Title: CLOCK chromatin immunoprecipitation versus IgG control in mouse lung at ZT4

Formaldehyde-crosslinked lungs from C57BL/6N mice collected at ZT4 were used to prepare sheared nuclear chromatin. The chromatin was immunoprecipitated with an anti-CLOCK antibody or with non-specific IgG. CLOCK is the bHLH-PAS activator that, with BMAL1, drives daily waves of clock-controlled transcription.

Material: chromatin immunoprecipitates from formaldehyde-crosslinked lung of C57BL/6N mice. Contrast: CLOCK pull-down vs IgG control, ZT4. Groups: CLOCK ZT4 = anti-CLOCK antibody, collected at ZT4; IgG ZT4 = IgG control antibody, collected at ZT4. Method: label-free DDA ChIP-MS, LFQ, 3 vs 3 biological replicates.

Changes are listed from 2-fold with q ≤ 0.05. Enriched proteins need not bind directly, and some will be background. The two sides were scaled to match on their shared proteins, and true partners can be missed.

Of 1759 proteins tested, 78 were enriched.

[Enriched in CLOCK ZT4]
Jcad – Junctional cadherin 5-associated protein | 69×, 3/3 agree
Ncoa5 – Nuclear receptor coactivator 5 | 13×, 3/3 agree
Dazap1 – DAZ-associated protein 1 | 11×, 3/3 agree
Myzap – Myocardial zonula adherens protein | 11×, 3/3 agree
Nono – Non-POU domain-containing octamer-binding protein | 7.7×, 3/3 agree
Rbm14 – RNA-binding protein 14 | 7.5×, 3/3 agree
Pspc1 – Paraspeckle component 1 | 7.1×, 3/3 agree
Akap8 – A-kinase anchor protein 8 | 6.6×, 3/3 agree
H2bc21 – Histone H2B type 2-E | 6.4×, 2/2 agree
Magi3 – Membrane-associated guanylate kinase, WW and PDZ domain-containing protein 3 | 6.2×, 3/3 agree
Sfpq – Splicing factor, proline- and glutamine-rich | 5.8×, 3/3 agree
Ckap5 – Cytoskeleton-associated protein 5 | 4.9×, 2/2 agree
Znf326 – DBIRD complex subunit ZNF326 | 4.6×, 3/3 agree
Tjp1 – Zona occludens protein 1 | 4.3×, 3/3 agree
Esam – Endothelial cell-selective adhesion molecule | 3.9×, 3/3 agree
S100a13 – Protein S100-A13 | 3.8×, 2/2 agree
Tial1 – Nucleolysin TIAR | 3.7×, 3/3 agree
Tjp2 – Tight junction protein 2 | 3.6×, 3/3 agree
Ewsr1 – RNA-binding protein EWS | 3.5×, 3/3 agree
Sf3a2 – Splicing factor 3A subunit 2 | 3.5×, 2/2 agree
Ylpm1 – YLP motif-containing protein 1 | 3.3×, 3/3 agree
Fus – RNA-binding protein FUS | 3.2×, 3/3 agree
Fubp3 – Far upstream element (FUSE) binding protein 3 | 3.2×, 3/3 agree
Hnrnpa0 – Heterogeneous nuclear ribonucleoprotein A0 | 3.1×, 3/3 agree
Sap18 – Histone deacetylase complex subunit SAP18 | 3.1×, 3/3 agree
Khdrbs1 – KH domain-containing, RNA-binding, signal transduction-associated protein 1 | 2.9×, 3/3 agree
Ighg1 – Ig gamma-1 chain C region secreted form | 2.9×, 3/3 agree
Ctsf – Cathepsin F | 2.8×, 2/2 agree
Hnrnph3 – Heterogeneous nuclear ribonucleoprotein H3 | 2.8×, 3/3 agree
Hnrnpm – Heterogeneous nuclear ribonucleoprotein M | 2.7×, 3/3 agree
Ptbp3 – Polypyrimidine tract-binding protein 3 | 2.6×, 3/3 agree
Gbe1 – 1,4-alpha-glucan-branching enzyme | 2.5×, 3/3 agree
Naxe – NAD(P)H-hydrate epimerase | 2.5×, 2/2 agree
Rbmxl1 – RNA binding motif protein, X-linked-like-1 | 2.5×, 3/3 agree
Nova2 – RNA-binding protein Nova-2 | 2.4×, 3/3 agree
Ddx5 – Probable ATP-dependent RNA helicase DDX5 | 2.4×, 3/3 agree
Pak4 – Serine/threonine-protein kinase PAK 4 | 2.4×, 3/3 agree
Matr3 – Matrin-3 | 2.4×, 3/3 agree
Afdn – Afadin | 2.4×, 3/3 agree
Ddx17 – Probable ATP-dependent RNA helicase DDX17 | 2.3×, 3/3 agree
Tardbp – TAR DNA-binding protein 43 | 2.3×, 3/3 agree
Hnrnpab – Heterogeneous nuclear ribonucleoprotein A/B | 2.3×, 3/3 agree
Hnrnph1 – Heterogeneous nuclear ribonucleoprotein H | 2.3×, 3/3 agree
Myef2 – Myelin expression factor 2 | 2.2×, 3/3 agree
Dhx9 – ATP-dependent RNA helicase A | 2.2×, 3/3 agree
Arpc3 – Actin-related protein 2/3 complex subunit 3 | 2.2×, 2/2 agree
Rpl27a – Large ribosomal subunit protein uL15 | 2.2×, 3/3 agree
Elavl1 – ELAV-like protein 1 | 2.2×, 3/3 agree
Hnrnpa1 – Heterogeneous nuclear ribonucleoprotein A1 | 2.2×, 3/3 agree
Mbnl1 – Muscleblind-like protein 1 | 2.2×, 3/3 agree
Hnrnph2 – Heterogeneous nuclear ribonucleoprotein H2 | 2.2×, 3/3 agree
Cldn18 – Claudin-18 | 2.2×, 3/3 agree
Arpc2 – Actin-related protein 2/3 complex subunit 2 | 2.1×, 3/3 agree
Hnrnpul1 – Heterogeneous nuclear ribonucleoprotein U-like protein 1 | 2.1×, 3/3 agree
Mapre2 – Microtubule-associated protein RP/EB family member 2 | 2.1×, 2/2 agree
Ddx3x/D1Pas1 – ATP-dependent RNA helicase DDX3X | 2.1×, 3/3 agree
Fubp1 – Far upstream element-binding protein 1 | 2.1×, 3/3 agree
Khsrp – Far upstream element-binding protein 2 | 2×, 3/3 agree

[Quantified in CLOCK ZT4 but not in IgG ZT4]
Fau – Ubiquitin-like FUBI-ribosomal protein eS30 fusion protein | 3/3 replicates
Txlnb – Beta-taxilin | 3/3 replicates
Clock – Circadian locomoter output cycles protein kaput | 3/3 replicates
Ganab – Neutral alpha-glucosidase AB | 3/3 replicates
Angptl2 – Angiopoietin-related protein 2 | 3/3 replicates
Ndufb5 – NADH dehydrogenase [ubiquinone] 1 beta subcomplex subunit 5, mitochondrial | 3/3 replicates
Derpc – Decreased expression in renal and prostate cancer protein | 3/3 replicates
Anp32b – Acidic leucine-rich nuclear phosphoprotein 32 family member B | 3/3 replicates
Bcl9l – B-cell CLL/lymphoma 9-like protein | 3/3 replicates
Rpf2 – Ribosome production factor 2 homolog | 3/3 replicates
Rab21 – Ras-related protein Rab-21 | 3/3 replicates
Shank3 – SH3 and multiple ankyrin repeat domains protein 3 | 3/3 replicates
Chmp2a – Charged multivesicular body protein 2a | 3/3 replicates
Bmal1 – Basic helix-loop-helix ARNT-like protein 1 | 3/3 replicates
Cirbp – Cold-inducible RNA-binding protein | 3/3 replicates
Pacsin3 – Protein kinase C and casein kinase II substrate protein 3 | 3/3 replicates
Ndufs3 – NADH dehydrogenase [ubiquinone] iron-sulfur protein 3, mitochondrial | 3/3 replicates
Rida – 2-iminobutanoate/2-iminopropanoate deaminase | 3/3 replicates
Ighv4-1 – Ig heavy chain V region 441 | 3/3 replicates
Lsm4 – U6 snRNA-associated Sm-like protein LSm4 | 3/3 replicates

CLOCK itself was detected only in the CLOCK pull-downs. The enriched set is rich in RNA-binding and paraspeckle proteins (NONO, SFPQ, PSPC1, RBM14, FUS, EWS, TIAR), which can be bridged to chromatin by nucleic acids. Junctional proteins such as JCAD, ZO-1, ZO-2 and ESAM, which are common in lung endothelium and epithelium, were also enriched.